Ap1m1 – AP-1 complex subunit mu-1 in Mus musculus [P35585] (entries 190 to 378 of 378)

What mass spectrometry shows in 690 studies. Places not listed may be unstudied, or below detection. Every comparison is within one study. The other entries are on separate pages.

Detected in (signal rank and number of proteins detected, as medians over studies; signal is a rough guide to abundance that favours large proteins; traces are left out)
  CLU177 cells | #1400 of 4100 (1 study)
  bone marrow-derived macrophages (Mus musculus with Mycobacterium avium) | #1000 of 2100 (1 study)
  heart left ventricle | #1600 of 5000 (3 studies, 900 to 2200)
  embryonic fibroblasts | #1600 of 5300 (24 studies, middle half 1300 to 1800)
  reticulocytes | #1000 of 2000 (1 study)
  NCU10K cells | #1400 of 3600 (1 study)
  cardiomyocytes | #1700 of 5800 (2 studies, 1600 to 1900)
  J774A.1 cells | #1800 of 5900 (1 study)
  Pfa1 embryonic fibroblasts | #1000 of 1900 (1 study)
  E0771 cells | #1800 of 6000 (1 study)
  stomach | #2000 of 7700 (3 studies, 1000 to 2900)
  cortical GFP-negative cells | #1600 of 4700 (1 study)
  diaphragm | #1800 of 6100 (1 study)
  NIH-3T3 cells | #1800 of 5700 (5 studies, 1200 to 2900)
  olfactory bulb | #1400 of 3600 (3 studies, 1200 to 1800)
  ovary | #1900 of 6900 (2 studies, 1800 to 2100)
  gastrocnemius muscle | #1400 of 3400 (3 studies, 1200 to 2300)
  oocytes and preimplantation embryos | #1200 of 2600 (1 study)
  ear dermis | #1000 of 2000 (1 study)
  glomerulus | #1500 of 4200 (5 studies, 840 to 2500)
  pluripotent stem cells | #2000 of 7000 (1 study)
  1-cell embryo | #1100 of 2000 (2 studies, 1000 to 1100)
  splenic CD4+ T cells | #980 of 1700 (1 study)
  LM3 cells | #1800 of 5800 (1 study)
  primary myoblasts | #1700 of 5000 (2 studies, 1100 to 2400)
  naive CD4+ T cells | #1400 of 3500 (4 studies, 1000 to 1500)
  blastocyst | #1700 of 5100 (2 studies, 1100 to 2300)
  medial prefrontal cortex | #1200 of 2400 (1 study)
  pelvis | #1900 of 6100 (1 study)
  Hoxb8-FL cells | #1200 of 2600 (1 study)
  ventral tegmental area | #1400 of 3200 (1 study)
  tail tendon | #1200 of 2300 (1 study)
  left atrium | #1800 of 5500 (1 study)
  epididymal white adipose tissue | #1800 of 5500 (4 studies, 1500 to 2200)
  dentate gyrus granule cell layer | #1500 of 3700 (1 study)
  pancreatic cancer organoids | #1800 of 5100 (1 study)
  femur | #2000 of 6200 (1 study)
  pancreatic cancer cells | #2100 of 7100 (1 study)
  bone marrow-derived dendritic cells (Mus musculus with Murine coronavirus) | #1300 of 2600 (1 study)
  fetal liver HSPCs | #1500 of 3800 (1 study)
  kidney abscess (Mus musculus with Staphylococcus aureus) | #1200 of 2100 (1 study)
  monocytic MDSCs | #1100 of 1900 (1 study)
  sperm | #1700 of 4200 (3 studies, 1500 to 2300)
  RAW264.7 cells (Mus musculus with Streptococcus suis) | #1400 of 2800 (1 study)
  circle of Willis | #1600 of 4000 (1 study)
  abscess interface (Mus musculus with Staphylococcus aureus) | #1200 of 2200 (1 study)
  liver-recruited macrophages | #1800 of 4600 (1 study)
  MEF cells | #1900 of 5100 (1 study)
  preMegE bone marrow progenitors | #1700 of 4200 (1 study)
  gastruloids | #1900 of 5000 (1 study)
  motor cortex | #1200 of 2100 (1 study)
  soleus muscle | #1900 of 4800 (5 studies, 610 to 2200)
  aorta | #1800 of 4400 (3 studies, 1300 to 1800)
  aortic root | #1300 of 2400 (1 study)
  hepatocytes | #2200 of 6600 (3 studies, 1500 to 2400)
  Hepa 1-6 cells | #2100 of 6100 (2 studies, 2100 to 2200)
  metaphase II oocytes | #1100 of 1600 (1 study)
  Y1 cells | #1600 of 3400 (1 study)
  immortalized bone marrow-derived macrophages | #1900 of 4800 (4 studies, 1200 to 3500)
  preCFU-E bone marrow progenitors | #1800 of 4400 (1 study)
  mast cells | #2200 of 6600 (1 study)
  right ventricle | #2000 of 5000 (2 studies, 1600 to 2300)
  visceral adipose tissue | #2200 of 6300 (2 studies, 1800 to 2600)
  kidney cortex | #1100 of 1700 (1 study)
  ML-1 cells | #2400 of 7000 (1 study)
  small intestine | #2200 of 6000 (2 studies, 1200 to 3100)
  muscle | #1700 of 3500 (2 studies, 1200 to 2200)
  EpH4 cells | #1200 of 1800 (1 study)
  left ventricle | #2000 of 4900 (4 studies, 1500 to 2600)
  heart | #2000 of 4500 (21 studies, middle half 1500 to 2300)
  colon (Mus musculus with Citrobacter rodentium) | #2000 of 4700 (1 study)
  KP-1 cells | #1800 of 3600 (1 study)
  lung tumor-derived cells | #1300 of 1800 (1 study)
  small cell lung cancer cells | #2300 of 5700 (1 study)
  gastric epithelial cells | #2000 of 4400 (1 study)
  embryonic stem cells | #2100 of 5000 (24 studies, middle half 1700 to 2400)
  back skin | #1900 of 3600 (1 study)
  activated T cells | #1500 of 2300 (1 study)
  colon epithelium (Mus musculus with Citrobacter rodentium) | #2500 of 6300 (1 study)
  tibialis anterior muscle | #1700 of 3000 (1 study)
  C2C12 myotubes | #2000 of 3800 (3 studies, 1800 to 2500)
  colon | #2200 of 4800 (7 studies, 1300 to 3200)
  pancreatic epithelial cells | #2400 of 5400 (1 study)
  KPK cells | #2000 of 3700 (1 study)
  skeletal muscle | #2000 of 3700 (8 studies, middle half 1500 to 2300)
  jejunum | #2400 of 5400 (3 studies, 1100 to 2500)
  blood plasma | #1600 of 2400 (1 study)
  forepaw | #2000 of 3500 (1 study)
  submandibular gland | #2100 of 3900 (1 study)
  hepatoma cells | #3100 of 8600 (1 study)
  GT1-7 cells | #2100 of 3700 (1 study)
  kidney medullary cells | #2200 of 4200 (1 study)
  intestine | #3100 of 7800 (2 studies, 2900 to 3400)
  sublingual gland | #2200 of 3900 (1 study)
  colon epithelial cells | #2700 of 5800 (4 studies, 1200 to 3500)
  inhibitory forebrain neurons | #2300 of 3800 (1 study)
  tendon | #2300 of 3600 (1 study)
  cecum | #2400 of 4200 (1 study)
  right atrium | #2800 of 5500 (2 studies, 1900 to 3800)
  CGR8 cells | #3000 of 6000 (1 study)
  ileum | #3500 of 6100 (1 study)
  intestinal epithelial cells | #3800 of 7300 (1 study)
  proximal colon | #3800 of 5900 (1 study)
  distal colon | #4000 of 6000 (1 study)

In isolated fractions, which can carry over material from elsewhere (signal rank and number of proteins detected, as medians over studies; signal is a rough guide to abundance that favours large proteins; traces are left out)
  brain microvessels, microvascular fragments | #740 of 9100 (1 study)
  cortical cultures, culture medium | #400 of 2500 (1 study)
  cerebral cortex, synaptoneurosomes | #780 of 8600 (1 study)
  cortical cultures, culture medium (Mus musculus with Human alphaherpesvirus 1) | #440 of 2600 (1 study)
  lung, extracellular vesicles | #540 of 3600 (1 study)
  MC3T3-E1 cells, matrix vesicles | #370 of 1600 (1 study)
  cortical neurons, membranes | #430 of 2100 (1 study)
  hippocampus, cytosol | #860 of 7800 (1 study)
  induced regulatory T cells, cell surface | #470 of 2400 (1 study)
  RAW264.7 cells, phagosomes | #520 of 2800 (1 study)
  cortical neuron neurites, neurites | #720 of 4500 (1 study)
  SCLC cells, extracellular vesicles | #520 of 2300 (1 study)
  cerebral cortex, cytosol | #980 of 8200 (1 study)
  brain and spinal cord, myelin | #730 of 4400 (1 study)
  tail tendon, soluble fraction | #590 of 2600 (1 study)
  liver, cytoplasm | #950 of 6600 (1 study)
  bone marrow, membranes | #1200 of 8500 (1 study)
  hepatic stellate cells, cytosol | #730 of 3100 (1 study)
  bone marrow-derived macrophages, phagosomes | #600 of 2100 (1 study)
  cortical neuron soma, soma | #1000 of 5800 (1 study)
  brain, synaptic vesicles | #780 of 3100 (1 study)
  dermal microvascular endothelial cells, extracellular vesicles | #820 of 3300 (1 study)
  astrocytes, culture medium | #840 of 3400 (1 study)
  striatum, synaptosomes | #1300 of 7800 (1 study)
  cerebral cortex, synaptosomes | #1200 of 6400 (2 studies)
  lung, nuclear extract | #1300 of 7400 (1 study)
  bone marrow, cytoplasm | #1300 of 7300 (1 study)
  hippocampus, synaptosomes | #1300 of 6400 (2 studies, 1200 to 1400)
  T-cell blasts, exosomes | #950 of 3500 (1 study)
  mesothelial cells, cytosol | #1100 of 4200 (1 study)
  C2C12 cells, cytoplasm | #1400 of 6900 (1 study)
  frontal cortex, synaptosomes | #940 of 3100 (1 study)
  inferior colliculus, synaptosome-enriched P2 fraction | #1200 of 4700 (1 study)
  heart left ventricle, soluble fraction | #1100 of 3800 (1 study)
  gastrocnemius muscle, soluble fraction | #1200 of 4300 (1 study)
  mesothelial cells, membranes | #1400 of 6000 (1 study)
  pancreas, soluble fraction | #1200 of 4000 (1 study)
  bone marrow neutrophils, neutrophil extracellular traps | #1300 of 4600 (1 study)
  bone marrow neutrophils, neutrophil extracellular traps (Mus musculus with SFTS virus) | #1200 of 4200 (1 study)
  liver, nuclear extract | #1600 of 6500 (1 study)
  kidney, nuclear extract | #1700 of 7200 (1 study)
  small intestinal epithelial cells, membranes | #1600 of 6400 (1 study)
  gonadal white adipocytes, culture medium | #1900 of 6900 (1 study)

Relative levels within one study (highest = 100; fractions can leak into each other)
  spleen 100, thymus 59, lung 42
  cultured microglia 100, BV-2 cells 49, microglia 33
  brain 100, bone marrow 86, spleen 84, lung 80, down to heart 19
  dorsal spinal cord 100, dorsal root ganglion 83, sciatic nerve 61, paw skin 30
  fractions of neural stem cells: cytosol 100, whole 68, nucleus 16
  fractions of 4T1 cells: 2800 g pellet 100, large extracellular vesicles 90, blebbisomes 85, motile vesicles 59, down to small extracellular vesicles 28

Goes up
  high-fat diet vs normal chow diet [aorta arch of adult male Ldlr-/- mice]: 2.6-fold (n=5)
  mTOR inhibitor (5 days) vs normal E4.5 [single pre-implantation mouse embryos]: 1.7-fold (n=4)
  DSS colitis day 80 vs healthy [decellularized extracellular matrix of colon from mice]: 2.4-fold (n=5)
  4 weeks high-fat diet then 4 weeks chow vs 8 weeks regular chow [epididymal visceral white adipose tissue of mice]: 1.8-fold (n=5)
  Bud23 knockout (Mck-Cre) vs Cre-negative littermate control [hearts of 26-day-old Bud23 fl/fl mice]: 1.9-fold (n=3)
  day 4 neutrophils vs day 0 progenitors, control cells [neutrophils differentiated from mouse Hoxb8 cells for 4 days vs mouse Hoxb8 cell-derived progenitors, before differentiation]: 2.1-fold (n=3)
  Ndufs4 knockout vs non-targeting control [allograft tumors of mouse melanoma cells grown in C57BL/6 mice]: 1.3-fold (n=4)

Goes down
  anti-IgM + anti-CD40 (40 h) vs naive [B cells purified from lymph nodes of adult C57BL/6 mice]: 1.7-fold (n=3)
  anti-IgM + anti-CD40 + IL-4 (40 h) vs naive [B cells purified from lymph nodes of adult C57BL/6 mice]: 1.7-fold (n=3)
  anti-IgM + IL-4 (40 h) vs naive [B cells purified from lymph nodes of adult C57BL/6 mice]: 1.6-fold (n=3)
  blastocyst vs full-grown oocyte [blastocysts from C57BL/6J female x PWK/PhJ male mice, cultured in vitro from 8-cell embryos vs full-grown oocytes of C57BL/6J female mice]: 5-fold (n=2)
  CYLD-deficient vs wild-type, day 4 of reprogramming [mouse embryonic fibroblasts and early iPSC colonies during reprogramming with Yamanaka factors]: 1.8-fold (n=3)
  day 3 vs day 0 of reprogramming, CYLD-deficient [mouse embryonic fibroblasts and early iPSC colonies during reprogramming with Yamanaka factors]: 1.5-fold (n=3)
  72 h of epiblast-like cell induction vs untreated [mouse embryonic stem cells (E14TG2a) differentiated towards epiblast-like cells]: 1.6-fold (n=4)
  LPS (6 h) vs untreated, in MARCKS knockout cells [immortalized mouse macrophages with CRISPR MARCKS knockout]: 1.6-fold (n=3)
  high-fat diet-induced obesity vs chow-fed control [inguinal white adipose tissue of adult male C57BL/6J mice]: 1.9-fold (n=5)
  day 21 vs day 7 of osteogenic differentiation [matrix vesicles isolated from extracellular matrix of MC3T3-E1 mouse osteoblast cultures]: 1.8-fold (n=3)

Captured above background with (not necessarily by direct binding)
  Aldh1l1-TurboID astrocyte pull-down vs no-TurboID control pull-down [streptavidin pull-downs from cortex of adult mice]: 4.5-fold (n=5)
  Camk2a-TurboID neuron pull-down vs no-TurboID control pull-down [streptavidin pull-downs from cortex of adult mice]: 5.7-fold (n=3)
  Myc-BirA*-TRIM9 deltaRING pull-down vs Myc-BirA* alone [streptavidin pull-downs of biotinylated proteins from cultured mouse embryonic cortical neurons]: 2.3-fold (n=2)

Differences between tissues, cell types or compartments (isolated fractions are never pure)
  MoVes vs small EVs [extracellular vesicles from mouse 4T1 breast cancer cells]: 2.3-fold higher (n=3)
  MoVes vs large EVs [extracellular vesicles from mouse 4T1 breast cancer cells]: 1.7-fold lower (n=3)
  brain capillary fraction vs whole brain lysate [Mus musculus]: 2.6-fold lower (n=4)
  BFP-positive vs reporter-negative cells [FACS-sorted cells from mouse embryonic stem cell-derived gastruloids]: 1.6-fold lower (n=3)
  liver vs brain [Mus musculus]: 1.3-fold lower (n=2)
  nucleus vs whole cell input [mouse neural stem cells]: 4.2-fold lower (n=4)
  nucleus vs cytosol [mouse neural stem cells]: 6.2-fold lower (n=4)
  TIS vs parental cell lysate [Mus musculus T-cell blasts]: 1.8-fold lower (n=3)
  exosomes vs parental cell lysate [Mus musculus T-cell blasts]: 5.6-fold lower (n=3)
  thymus vs spleen [Mus musculus]: 1.8-fold lower (n=3)

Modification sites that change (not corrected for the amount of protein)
  T152 phosphorylation (P35585): day 3 vs day 1 after plating, Erk1 R84H [mouse NIH3T3 cell clones stably expressing human Erk1]: 9.3-fold lower (n=3)
  T152 phosphorylation (P35585): day 3 vs day 1 after plating, Erk1 R84S [mouse NIH3T3 cell clones stably expressing human Erk1]: 2.2-fold lower (n=3)
  T152 phosphorylation (P35585): BVD-523 vs no inhibitor, Erk1 R84S, day 3 [mouse NIH3T3 cell clones stably expressing human Erk1]: 5.2-fold lower (n=3)
  T152 and/or T154 phosphorylation (P35585): JAK2 V617F vs wild-type JAK2, both untreated [mouse Ba/F3 pro-B cells expressing JAK2]: 2.1-fold lower (n=4)
  T152 and/or T154 phosphorylation (P35585): ruxolitinib and EPO vs EPO alone, wild-type JAK2 [mouse Ba/F3 pro-B cells expressing JAK2]: 2.6-fold lower (n=4)
  T154 phosphorylation (P35585): day 3 vs day 1 after plating, Erk1 R84S [mouse NIH3T3 cell clones stably expressing human Erk1]: 3.5-fold lower (n=3)